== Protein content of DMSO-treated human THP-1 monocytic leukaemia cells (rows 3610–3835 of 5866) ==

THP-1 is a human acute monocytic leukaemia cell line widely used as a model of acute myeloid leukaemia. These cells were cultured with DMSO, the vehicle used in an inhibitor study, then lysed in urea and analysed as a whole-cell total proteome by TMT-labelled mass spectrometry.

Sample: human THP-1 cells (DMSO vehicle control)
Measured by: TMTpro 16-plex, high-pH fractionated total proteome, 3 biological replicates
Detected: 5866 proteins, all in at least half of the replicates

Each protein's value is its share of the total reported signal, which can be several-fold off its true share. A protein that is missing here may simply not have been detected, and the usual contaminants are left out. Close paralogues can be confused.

Rank	Gene name	Share (ppm)
3610	TFAP4	46
3611	RALGAPB	46
3612	SNUPN	46
3613	HELB	46
3614	COX6B1	46
3615	DPH2	46
3616	WIPF1	46
3617	COG1	46
3618	NOA1	46
3619	NENF	46
3620	LAPTM5	46
3621	COX5B	46
3622	SNRNP27	46
3623	JMJD6	46
3624	GID8	46
3625	DDB2	46
3626	GGT1	46
3627	MIER1	46
3628	MCOLN2	46
3629	MAP7D3	45
3630	RMND1	45
3631	TMEM214	45
3632	IRAG2	45
3633	CYB5B	45
3634	JPT1	45
3635	CEP250	45
3636	HEXA	45
3637	EIF4ENIF1	45
3638	HCK	45
3639	LY75	45
3640	BAZ2A	45
3641	JUND	45
3642	POLR2D	45
3643	DNPH1	45
3644	NIF3L1	45
3645	HPS6	45
3646	MTX2	45
3647	CKAP2	45
3648	GUF1	45
3649	TOMM7	45
3650	FARS2	45
3651	TRAF6	45
3652	MAP4K2	45
3653	AVL9	45
3654	CTSA	45
3655	E2F4	45
3656	IRF3	45
3657	LIMS1	45
3658	STAT5A	45
3659	ENG	45
3660	DUSP3	45
3661	IAH1	45
3662	AP2S1	45
3663	MTX1	45
3664	MRPL20	45
3665	CD46	45
3666	B2M	45
3667	DHTKD1	44
3668	BPNT2	44
3669	GMDS	44
3670	POLR2L	44
3671	BUD13	44
3672	GHITM	44
3673	SGF29	44
3674	ARPP19	44
3675	TLK2	44
3676	PPP1CB	44
3677	NADSYN1	44
3678	CD63	44
3679	BEND3	44
3680	PRKAB1	44
3681	CTSC	44
3682	PLD3	44
3683	DIABLO	44
3684	TACO1	44
3685	PTPRJ	44
3686	LMAN2L	44
3687	SRGN	44
3688	GFM2	44
3689	WDR81	44
3690	UAP1L1	44
3691	CCDC50	44
3692	CCNL2	44
3693	VAV2	44
3694	SLC4A2	44
3695	SPC24	43
3696	RAD18	43
3697	RAB8B	43
3698	POLE2	43
3699	KCTD3	43
3700	BST2	43
3701	TMEM165	43
3702	CCDC93	43
3703	NRBF2	43
3704	FOXK2	43
3705	FAM162A	43
3706	MYD88	43
3707	RAF1	43
3708	SCLT1	43
3709	USF1	43
3710	PARP9	43
3711	DNAJB12	43
3712	CCNB2	43
3713	SUMO1	43
3714	ALDH4A1	43
3715	L3MBTL3	43
3716	ENDOD1	43
3717	VPS37C	43
3718	KATNA1	43
3719	MIPEP	43
3720	GPR89B	43
3721	IRAK4	42
3722	ATG12	42
3723	OSBPL9	42
3724	ABHD12	42
3725	RILPL2	42
3726	PON2	42
3727	UBE2Z	42
3728	PPHLN1	42
3729	ATP2A3	42
3730	OSBPL2	42
3731	VPS13B	42
3732	RNF114	42
3733	TCF3	42
3734	PRR14L	42
3735	RABGAP1	42
3736	MVB12B	42
3737	MAP3K20	42
3738	HINT2	42
3739	TBP	42
3740	CARD6	42
3741	WIPI2	42
3742	CNN3	42
3743	RABGEF1	42
3744	NUDT16L1	42
3745	ADCY7	42
3746	DUSP12	42
3747	FNTB	42
3748	PMF1	42
3749	LNPK	42
3750	VPS28	42
3751	SLX9	42
3752	YIPF4	42
3753	ARL2BP	42
3754	PLIN2	42
3755	GMPR2	42
3756	CRTC2	42
3757	SCAMP1	42
3758	ANKRD44	42
3759	TIFA	42
3760	DHRS9	41
3761	ARHGEF18	41
3762	ATP6AP2	41
3763	BCKDK	41
3764	PRKCA	41
3765	FOXRED1	41
3766	RPF1	41
3767	ACP3	41
3768	USP22	41
3769	STEEP1	41
3770	EML3	41
3771	ARHGAP19	41
3772	GATB	41
3773	SUMO4	41
3774	WDR41	41
3775	SLC12A9	41
3776	NUDT5	41
3777	GSK3B	41
3778	CACTIN	41
3779	CHCHD4	41
3780	AKT2	41
3781	RBM5	41
3782	STX8	41
3783	FKBP2	41
3784	DDX59	41
3785	ISOC2	41
3786	CENPC	41
3787	DPH1	41
3788	RASA1	41
3789	SYNJ2BP	41
3790	DHRS7B	41
3791	UTP23	41
3792	SEPTIN10	41
3793	ARMC9	41
3794	NIPSNAP2	41
3795	UQCRQ	41
3796	CTNNB1	40
3797	ADD3	40
3798	MVB12A	40
3799	SIRT1	40
3800	DUS1L	40
3801	VPS11	40
3802	RARA	40
3803	QDPR	40
3804	NDUFS7	40
3805	ANKRD13A	40
3806	PPP1R14B	40
3807	RSRC2	40
3808	LEMD2	40
3809	RDH11	40
3810	WDR44	40
3811	FBXL12	40
3812	UIMC1	40
3813	INTS15	40
3814	SPAST	40
3815	MRPS21	40
3816	CETN3	40
3817	ETHE1	40
3818	COMMD9	40
3819	HNRNPH2	40
3820	FBXO5	40
3821	BMP8B	40
3822	ALDH1B1	40
3823	TBC1D22B	40
3824	PIGK	40
3825	SCAMP3	40
3826	ARL6IP1	40
3827	RBM42	40
3828	SLC35E1	40
3829	SEPHS2	40
3830	NDUFS5	39
3831	GUSB	39
3832	RELCH	39
3833	TEX2	39
3834	UBXN6	39
3835	CCDC51	39